== Protein-tyrosine kinase 2-beta (Ptk2b), Mus musculus [Q9QVP9] ==

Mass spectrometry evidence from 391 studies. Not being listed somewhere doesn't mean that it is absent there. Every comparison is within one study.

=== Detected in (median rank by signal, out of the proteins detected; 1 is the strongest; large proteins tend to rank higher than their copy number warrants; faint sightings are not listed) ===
  mast cells  #230 of 6600 (1 study)
  B cells  #330 of 6000 (3 studies, 230 to 480)
  spleen B cells  #340 of 5900 (2 studies, 330 to 350)
  activated B cells  #560 of 7800 (2 studies, 300 to 810)
  dendritic cells  #160 of 560 (1 study)
  N9 microglia  #540 of 6300 (1 study)
  dentate gyrus  #430 of 3800 (2 studies, 310 to 560)
  prefrontal cortex  #540 of 5600 (4 studies, 160 to 630)
  hippocampus  #520 of 4100 (47 studies, middle half 340 to 860)
  lymph node T cells  #680 of 7000 (1 study)
  activated CD4+ T cells  #580 of 4600 (2 studies, 520 to 620)
  podocytes  #730 of 7400 (1 study)
  bone marrow neutrophils  #620 of 4000 (3 studies, 570 to 1400)
  thalamus  #960 of 8800 (1 study)
  hippocampal CA pyramidal cell layer  #640 of 3800 (1 study)
  spleen T cells  #620 of 3300 (1 study)
  primary neurons  #1000 of 9200 (1 study)
  Hoxb8-derived macrophages  #780 of 5100 (2 studies, 540 to 1000)
  corpus callosum  #780 of 5100 (2 studies, 620 to 930)
  dentate gyrus granule cell layer  #740 of 3700 (1 study)
  marginal zone B cells  #850 of 4900 (1 study)
  splenic marginal zone B cells  #860 of 4900 (1 study)
  preosteoclasts  #920 of 5600 (1 study)
  lung neutrophils  #780 of 4000 (2 studies, 730 to 840)
  natural killer cells  #840 of 4600 (2 studies, 500 to 1200)
  alveolar macrophages  #800 of 4000 (1 study)
  cortex  #730 of 3400 (4 studies, 440 to 1000)
  peritoneal mast cells  #860 of 4700 (1 study)
  brain  #840 of 4400 (45 studies, middle half 690 to 1300)
  activated splenocytes  #910 of 5000 (1 study)
  bone marrow-derived macrophages  #840 of 4300 (12 studies, middle half 610 to 1100)
  cerebral cortex  #900 of 4800 (14 studies, middle half 540 to 1200)
  monocytic MDSCs  #580 of 1900 (1 study)
  cytotoxic T cells  #1100 of 6600 (5 studies, 980 to 1700)
  naive CD4+ T cells  #810 of 3500 (4 studies, 650 to 1300)
  frontal cortex  #1000 of 5400 (2 studies, 880 to 1200)
  naive CD8+ T cells  #970 of 4700 (2 studies, 860 to 1100)
  striatum  #1000 of 5100 (9 studies, middle half 840 to 1200)
  lung fibroblasts  #1200 of 7100 (1 study)
  peritoneal exudate cells  #1000 of 4700 (1 study)
  synovial fluid cells  #820 of 3100 (1 study)
  macrophages  #1100 of 5500 (2 studies, 840 to 1300)
  T cells  #1100 of 6100 (3 studies, 630 to 2400)
  cultured hippocampal neurons  #1000 of 4400 (1 study)
  hippocampal graft (Homo sapiens with Mus musculus)  #1400 of 7600 (1 study)
  spleen  #1300 of 6300 (12 studies, middle half 760 to 2100)
  RAW264.7 cells  #1200 of 5100 (4 studies, 970 to 2300)
  CD4+ T cells  #1300 of 6100 (9 studies, middle half 890 to 1900)
  colon epithelial cells  #1400 of 7300 (2 studies, 1100 to 1700)
  hippocampal slice culture  #730 of 1700 (1 study)
  Th17 cells  #1200 of 4600 (2 studies, 720 to 1700)
  induced regulatory T cells  #1100 of 3800 (1 study)
  γδT17 cells  #1400 of 6100 (1 study)
  CD8+ T cells  #1500 of 6500 (14 studies, middle half 1000 to 2000)
  olfactory bulb  #1200 of 3600 (3 studies, 930 to 1300)
  caudate putamen  #740 of 1500 (1 study)
  Th2 cells  #1600 of 7200 (2 studies, 1500 to 1800)
  hippocampal neurons  #1700 of 7300 (2 studies, 1300 to 2100)
  blood myeloid cells  #1500 of 6000 (1 study)
  forebrain excitatory neurons  #1400 of 4700 (1 study)
  immortalized macrophages  #1200 of 3400 (2 studies, 1000 to 1300)
  nucleus accumbens  #880 of 1900 (3 studies, 730 to 1200)
  medial prefrontal cortex  #1000 of 2400 (1 study)
  Hoxb8-FL cells  #1100 of 2600 (1 study)
  immortalized bone marrow-derived macrophages  #1400 of 4400 (5 studies, 580 to 2700)
  IMG microglial cells  #1900 of 7700 (2 studies, 1700 to 2000)
  bone marrow pro/pre-B cells  #1400 of 4200 (1 study)
  cortical astrocytes  #1700 of 6500 (1 study)
  blood basophils  #1300 of 3700 (1 study)
  RAW264.7 cells (Mus musculus with Streptococcus suis)  #1200 of 2800 (1 study)
  femur  #1700 of 6200 (1 study)
  pelvis  #1800 of 6100 (1 study)
  thymus  #2000 of 7800 (3 studies, 1300 to 2300)
  forearm bone  #1800 of 6400 (1 study)
  bone marrow monocytes  #1500 of 4100 (1 study)
  bone marrow inflammatory monocytes  #1900 of 6700 (1 study)
  BMA3.1A7 cells  #1800 of 5500 (1 study)
  cortical GFP-negative cells  #1600 of 4700 (1 study)
  gonadal white adipocytes  #2100 of 7600 (1 study)
  colon epithelium (Mus musculus with Citrobacter rodentium)  #1900 of 6300 (1 study)
  cultured microglia  #2000 of 7000 (1 study)
  peritoneal macrophages  #2000 of 6800 (1 study)
  visceral adipose tissue  #2300 of 8700 (1 study)
  bone marrow-derived macrophages (Mus musculus with Mycobacterium avium)  #1200 of 2100 (1 study)
  Hoxb8-derived neutrophils  #1600 of 3900 (1 study)
  preMegE bone marrow progenitors  #1800 of 4200 (1 study)
  splenic red pulp macrophages  #2200 of 6400 (1 study)
  J774A.1 cells  #2200 of 5900 (1 study)
  spinal cord macrophages  #2600 of 8400 (1 study)
  microglia  #2200 of 6100 (8 studies, middle half 2000 to 2600)
  muscle  #1700 of 3500 (1 study)
  forebrain  #2000 of 4700 (2 studies, 720 to 3300)
  motor cortex  #1300 of 2100 (1 study)
  subcutaneous adipose tissue  #2800 of 8700 (1 study)
  calvaria  #2000 of 4600 (1 study)
  bone marrow  #2600 of 7600 (2 studies, 2300 to 3000)
  T-cell blasts  #2000 of 4100 (1 study)
  bone marrow-derived dendritic cells  #1700 of 2900 (2 studies, 1500 to 1800)
  midbrain  #2200 of 5100 (1 study)
  preCFU-E bone marrow progenitors  #2100 of 4400 (1 study)
  AML cells  #2400 of 5600 (1 study)
  Ba/F3 cells  #2400 of 5300 (2 studies, 1400 to 3400)
  hypothalamus  #2600 of 6200 (6 studies, 1700 to 3600)
  kidney  #2600 of 6300 (12 studies, middle half 1600 to 3300)
  heart  #2600 of 6500 (3 studies, 2200 to 3900)
  bone marrow-derived dendritic cells (Mus musculus with Murine coronavirus)  #1700 of 2600 (1 study)
  colon  #3100 of 8200 (4 studies, 1600 to 4500)
  AML12 cells  #2300 of 4100 (3 studies, 1900 to 2700)
  NSC-34 cells  #2800 of 6300 (1 study)
  epididymal white adipose tissue  #2600 of 5500 (4 studies, 2100 to 3600)
  iKras PDAC cells  #2600 of 5100 (1 study)
  osteoclasts  #2100 of 3400 (1 study)
  intestine  #3200 of 7800 (2 studies, 3000 to 3500)
  small intestine  #2900 of 6000 (2 studies, 2700 to 3000)
  lineage-negative bone marrow cells  #2400 of 4000 (1 study)
  BV-2 cells  #3000 of 6200 (3 studies, 1300 to 3500)
  blood progenitor cells  #3600 of 8300 (1 study)
  skin fibroblasts  #2900 of 5400 (1 study)
  testis  #3700 of 8600 (3 studies, 3600 to 4500)
  embryonic fibroblasts  #3400 of 6800 (10 studies, middle half 2700 to 3900)
  cortico-hippocampal neurons  #2500 of 3800 (1 study)
  adipose tissue  #3400 of 6500 (1 study)
  liver  #3400 of 6400 (29 studies, middle half 2600 to 4200)
  hematopoietic progenitor cells  #3400 of 6600 (1 study)
  gastruloids  #3100 of 5500 (1 study)
  Paneth cells (Mus musculus with Salmonella enterica)  #2900 of 4600 (1 study)
  brown adipose tissue  #3400 of 6300 (2 studies, 2900 to 4000)
  liver-recruited macrophages  #2900 of 4600 (1 study)
  Paneth cells  #2900 of 4600 (1 study)
  cerebellum  #3500 of 6300 (2 studies, 3100 to 3900)
  ML-1 cells  #3700 of 7000 (1 study)
  gonadal adipose tissue  #3600 of 6400 (1 study)
  right atrium  #3300 of 5500 (1 study)
  pericytes  #3200 of 5000 (1 study)
  pancreatic islets  #3900 of 7200 (4 studies, 3600 to 5500)
  ileum  #3700 of 6100 (1 study)
  pancreas  #4300 of 7900 (1 study)
  MIN6 cells  #4400 of 8300 (1 study)
  small cell lung cancer cells  #3700 of 5700 (1 study)
  ovary  #3800 of 5900 (1 study)
  left atrium  #3700 of 5500 (1 study)
  fibroblasts  #4500 of 7900 (1 study)
  subcutaneous white adipose tissue  #3900 of 6100 (3 studies, 3800 to 4100)
  distal colon  #3900 of 6000 (1 study)
  paw skin  #4300 of 6900 (2 studies, 4100 to 4400)
  lung  #4200 of 6600 (11 studies, middle half 2500 to 4900)
  C2C12 cells  #4400 of 7200 (1 study)
  large intestine  #4400 of 7300 (1 study)
  stomach  #4600 of 7700 (2 studies, 4400 to 4800)
  proximal colon  #4000 of 5900 (1 study)
  E0771 cells  #4100 of 6000 (1 study)
  brain endothelial cells  #4500 of 7200 (1 study)
  kidney tubules  #4400 of 6600 (1 study)
  diaphragm  #4300 of 6100 (1 study)
  intestinal epithelial cells  #4800 of 7300 (1 study)
  pancreatic cancer cells  #4800 of 7100 (1 study)

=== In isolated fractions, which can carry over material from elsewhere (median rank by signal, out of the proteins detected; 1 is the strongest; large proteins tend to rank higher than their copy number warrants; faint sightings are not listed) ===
  hippocampus, cytosol  #270 of 7800 (1 study)
  cerebral cortex, synaptoneurosomes  #330 of 8600 (1 study)
  cerebral cortex, cytosol  #580 of 8200 (1 study)
  hippocampus, soluble fraction  #400 of 1500 (1 study)
  cerebral cortex, synaptic fraction  #420 of 1700 (1 study)
  cerebral cortex, synaptosomes  #830 of 6400 (2 studies, 450 to 1200)
  hippocampus, FACS-sorted mossy fiber synaptosomes  #540 of 2400 (1 study)
  hippocampus, synaptosomes  #830 of 4900 (4 studies, 280 to 1000)
  brain, synaptoneurosomes  #830 of 4300 (1 study)
  cortical neuron neurites, neurites  #1100 of 4500 (1 study)
  gonadal white adipocytes, culture medium  #1400 of 6900 (1 study)
  bone marrow, cytoplasm  #1400 of 7300 (1 study)
  striatum, synaptosomes  #1500 of 7800 (1 study)
  brain, membranes  #1400 of 4600 (1 study)

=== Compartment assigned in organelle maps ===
  cytosol  RAW264.7 cells

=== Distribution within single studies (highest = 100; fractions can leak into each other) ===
  brain 100, kidney 26, liver 22
  spleen 100, thymus 28, lung 12
  cultured microglia 100, BV-2 cells 35, microglia 29
  hippocampus 100, cerebral cortex 41, cerebellum 16
  brain 100, kidney 37, liver 33
  brain 100, kidney 34, spleen 32, small intestine 30, down to liver 17
  hippocampus 100, septum 77, frontal cortex 57, olfactory bulb 51, down to cerebellum 7

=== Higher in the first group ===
  TLR9 ligand added vs none, in wild-type B cells stimulated with anti-IgM and anti-CD40, in splenic CD23+ B cells from mice, purified and stimulated in vitro: 1.3× (n=4)
  TLR9 ligand added vs none, in Rock1 knockout B cells stimulated with anti-IgM and anti-CD40, in splenic CD23+ B cells from mice, purified and stimulated in vitro: 1.4× (n=4)
  4 weeks vs 1 week of age, in brain of C57BL/6J mice: 2.1× (n=9)
  germline Ucp1 knockout vs wild type, in brown adipose tissue of adult mice: 1.3× (n=8)
  epiblast-like stem cells (72 h) vs 2iL ground state, in mouse E14Tg2a embryonic stem cells: quantified only in EpiLSC (n=3)
  2iL to serum/LIF for 1 day vs 2iL, in mouse E14Tg2a embryonic stem cells: quantified only in SL day 1 (n=3)
  2iL to serum/LIF for 3 days vs 2iL, in mouse E14Tg2a embryonic stem cells: quantified only in SL day 3 (n=3)
  8 weeks high-fat diet vs 8 weeks regular chow, in epididymal visceral white adipose tissue of mice: 5.9× (n=5)
  4 weeks high-fat diet then 4 weeks chow vs 8 weeks regular chow, in epididymal visceral white adipose tissue of mice: 6× (n=5)
  Ctu1 knockout vs control, both with 50 nM rapamycin, in mouse EPP2 pancreatic cancer cells with doxycycline-induced Cas9: 1.8× (n=5)
  50 nM rapamycin (40 h) vs DMSO in Ctu1 knockout cells, in mouse EPP2 pancreatic cancer cells with doxycycline-induced Cas9: 2.1× (n=5)
  50 nM rapamycin (40 h) vs DMSO in Elp3 knockout cells, in mouse EPP2 pancreatic cancer cells with doxycycline-induced Cas9: 2× (n=5)
  medium from Atg7 knockout adipocytes vs medium from wild type adipocytes, both on high-fat diet, in medium conditioned for 24 h by gonadal white adipose tissue adipocytes from high-fat-diet-fed mice: 1.5× (n=4)
  day 4 neutrophils vs day 0 progenitors, control cells, in neutrophils differentiated from mouse Hoxb8 cells for 4 days vs mouse Hoxb8 cell-derived progenitors, before differentiation: 5.8× (n=3)
  ethanol vs untreated, in wild-type cells, in mouse kidney medullary (KM) cells: quantified only in WT EtOH (n=3)
  ethanol vs untreated, in Bbs4 knockout cells, in mouse kidney medullary (KM) cells: quantified only in Bbs4 KO EtOH (n=3)
  hepatocyte-specific Atg7 knockout vs control, in cytoplasmic fraction of livers from 3-month-old C57BL/6 mice: 2.3×
  Neisseria OMVs (50 µg/mL, 24 h) vs PBS, in mouse macrophages in culture: 1.8× (n=3)
  IgE and IL-33 vs untreated, in cultured primary mouse mast cells: 1.6× (n=4)
  CpG vs mock, in MutuDC dendritic cell line from mouse: 2.3× (n=3)
  valinomycin vs vehicle, in mouse NIH-3T3 fibroblasts: quantified only in Valinomycin (n=3)
  cerulein-induced acute pancreatitis vs sham, in pancreas of mice: 1.7× (n=6)
  Pkp2 conditional knockout vs control, in right ventricle of mice: 1.6× (n=5)
  14-week-old vs 4-week-old females, in sciatic nerve of C57BL/6J mice: 1.6× (n=3)
  4 weeks vs 1 week of age, in spleen of C57BL/6J mice: 2.5× (n=10)
  NHWD870 (4 mg/kg, 3 weeks) vs untreated, in testis of six-week-old male C57 mice: 1.6× (n=3)

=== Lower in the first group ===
  LPS + IL-4 stimulation vs naive, in primary B cells from mouse lymph nodes, activated in culture: 2.3× (n=3)
  activated vs naive, in primary B cells from mouse lymph nodes: 2.3× (n=3)
  LPS and IL-4 (24 h) vs naive, in CD19+ B cells sorted from lymph nodes of adult C57BL/6 mice: 1.9× (n=3)
  anti-CD40 + IL-4 (40 h) vs naive, in B cells purified from lymph nodes of adult C57BL/6 mice: 3.7× (n=3)
  anti-IgM (40 h) vs naive, in B cells purified from lymph nodes of adult C57BL/6 mice: 4.2× (n=3)
  anti-IgM + anti-CD40 (40 h) vs naive, in B cells purified from lymph nodes of adult C57BL/6 mice: 5.8× (n=3)
  anti-IgM + anti-CD40 + IL-4 (40 h) vs naive, in B cells purified from lymph nodes of adult C57BL/6 mice: 6.5× (n=3)
  anti-IgM + IL-4 (40 h) vs naive, in B cells purified from lymph nodes of adult C57BL/6 mice: 5.7× (n=3)
  leukemia with heterozygous mutant IL7R vs control pro/pre-B cells, in sorted CD45-intermediate B220-intermediate IgM-negative pro- and pre-B cell precursors from bone marrow of mice: 1.6× (n=3)
  CD3/CD28 activation for 24 h vs non-stimulated, empty vector, in primary CD4+ T cells from mice transduced with an empty vector: 1.7× (n=4)
  CD3/CD28 activation for 48 h vs non-stimulated, empty vector, in primary CD4+ T cells from mice transduced with an empty vector: 1.8× (n=4)
  CD3/CD28 stimulation for 48 h vs not stimulated, Foxk1 knockout, in CD8+ T cells from wild-type mice: 1.9× (n=4)
  wild-type C. rodentium-attached cells (6 dpi) vs uninfected, in EpCAM+ colonic epithelial cells sorted from distal colon of C57BL/6 mice: 2.3× (n=3)
  CRM12 C. rodentium-attached cells (6 dpi) vs uninfected, in EpCAM+ colonic epithelial cells sorted from distal colon of C57BL/6 mice: 2.2× (n=3)
  2i + LIF medium vs serum + LIF medium, in 46C mouse embryonic stem cells: 2.5× (n=2)
  wild-type LSD1 rescue vs Lsd1 knockout, in mouse CCE embryonic stem cells: 1.3× (n=4)
  catalytic-mutant LSD1 (A540E/K662A) rescue vs Lsd1 knockout, in mouse CCE embryonic stem cells: 1.4× (n=4)
  96 h vs 0 h, in mouse embryonic stem cell-derived gastruloids: quantified only in 0 h (n=3)
  120 h vs 0 h, in mouse embryonic stem cell-derived gastruloids: quantified only in 0 h (n=3)
  72 h vs 0 h, in mouse embryonic stem cell-derived gastruloids: 3.7× (n=3)
  pilocarpine (4 h) vs sham, in hippocampus of adult male C57BL/6N mice: 1.8× (n=4)
  Foxn1 overexpression vs GFP control, both in normoxia, in cultured mouse keratinocytes co-cultured with dermal fibroblasts: 1.6×
  IL-4 vs untreated, in cultured primary mouse mast cells: 1.8× (n=4)
  IgE and IL-4 vs untreated, in cultured primary mouse mast cells: 1.8× (n=4)
  early pachytene vs zygotene spermatocytes, in sorted male germ cells from mouse testis: 1.8× (n=3)

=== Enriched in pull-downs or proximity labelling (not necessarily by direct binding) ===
  BirA*-FAK proximity labelling vs BirA* control, in streptavidin pull-downs of biotinylated proteins from mouse im-PSC-C2 pancreatic fibroblasts: quantified only in FAK bait (n=3)

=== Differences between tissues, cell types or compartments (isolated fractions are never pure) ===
  isolated brain endothelial cells vs full brain tissue, in Mus musculus: 53× lower (n=4)
  cerebellum vs hippocampus, males, in Mus musculus synaptic membranes: 6.6× lower (n=4)
  cerebellum vs frontal cortex, in Mus musculus: 7.8× lower (n=8)
  hippocampus vs cerebral cortex, in Mus musculus: 2.3× higher (n=16)
  kidney vs brain, in Mus musculus: 3.9× lower (n=2)
  kidney vs brain, in Mus musculus: 2.7× lower (n=2)
  liver vs brain, in Mus musculus: 4.5× lower (n=2)
  liver vs brain, in Mus musculus: 3.1× lower (n=2)
  pDC vs cDC2, in Mus musculus: 2.1× lower (n=4)
  right atrium vs right ventricle, in heart tissue of mice: 3.7× higher (n=3)
  TIS vs parental cell lysate, in Mus musculus T-cell blasts: 2.8× higher (n=3)
  TIS vs parental cell lysate, in Mus musculus T-cell blasts: 2.7× higher (n=3)
  thymus vs spleen, in Mus musculus: 4.1× lower (n=3)

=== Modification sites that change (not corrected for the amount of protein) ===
  S375 phosphorylation (Q9QVP9): chronic insulin vs untreated, both insulin-stimulated, in mouse 3T3-L1 adipocytes differentiated in culture: 1.7× lower (n=4)
  S375 phosphorylation (Q9QVP9): dexamethasone vs untreated, both insulin-stimulated, in mouse 3T3-L1 adipocytes differentiated in culture: 1.8× lower (n=4)
  S375 phosphorylation (Q9QVP9): dexamethasone vs untreated, both unstimulated, in mouse 3T3-L1 adipocytes differentiated in culture: 2.3× lower (n=4)
  S375 phosphorylation (Q9QVP9): ruxolitinib and EPO vs EPO alone, wild-type JAK2, in mouse Ba/F3 pro-B cells expressing JAK2: 1.7× higher (n=4)
  S375 phosphorylation (Q9QVP9): human ULK1 re-expression vs vector control, both starved in HBSS, in ULK1/ULK2 double knockout mouse embryonic fibroblasts: 2.2× higher (n=5)
  S375 phosphorylation (Q9QVP9): 32 °C vs 37 °C, both in 350 mOsm/l medium, in quiescent primary lung fibroblasts from mice, grown to confluence in culture: 1.4× higher (n=2)
  S375 phosphorylation (Q9QVP9): p38a deletion (4-hydroxytamoxifen) vs ethanol vehicle, in mouse mammary tumour cells with a conditional p38a (Mapk14) allele, SILAC-labelled cultures, phosphopeptide-enriched: 3.4× higher (n=7)
  S375 phosphorylation (Q9QVP9): Fgfr2 lacking exon 18 overexpression vs GFP, in mouse NMuMG mammary epithelial cells stably expressing the indicated construct: 1.5× lower (n=4)
  S375 phosphorylation (Q9QVP9): Fgfr2 lacking exon 18 vs full-length Fgfr2, in mouse NMuMG mammary epithelial cells stably expressing the indicated construct: 1.5× lower (n=4)
  Y418 phosphotyrosine (Q9QVP9): Fgfr2 lacking exon 18 vs full-length Fgfr2, in mouse NMuMG mammary epithelial cells stably expressing the indicated construct: 3.7× lower (n=3)
  Y579 phosphorylation (Q9QVP9): pilocarpine-induced status epilepticus vs mock treatment, both 4 h after, diazepam given to both, in hippocampus of adult male C57BL/6N mice: 1.6× higher (n=4)
  Y579 phosphotyrosine (Q9QVP9): Fgfr2 lacking exon 18 vs full-length Fgfr2, in mouse NMuMG mammary epithelial cells stably expressing the indicated construct: 8.9× lower (n=3)
  Y580 phosphorylation (Q9QVP9): 450 mOsm/l medium vs 350 mOsm/l control, both at 37 °C, in quiescent primary lung fibroblasts from mice, grown to confluence in culture: 1.6× higher (n=2)
  Y580 phosphotyrosine (Q9QVP9): Fgfr2 lacking exon 18 vs full-length Fgfr2, in mouse NMuMG mammary epithelial cells stably expressing the indicated construct: 8.6× lower (n=3)
  Y722 phosphotyrosine (Q9QVP9): Fgfr2 lacking exon 18 vs full-length Fgfr2, in mouse NMuMG mammary epithelial cells stably expressing the indicated construct: 3.9× lower (n=3)
  Y849 phosphotyrosine (Q9QVP9): Fgfr2 lacking exon 18 vs full-length Fgfr2, in mouse NMuMG mammary epithelial cells stably expressing the indicated construct: 5.5× lower (n=3)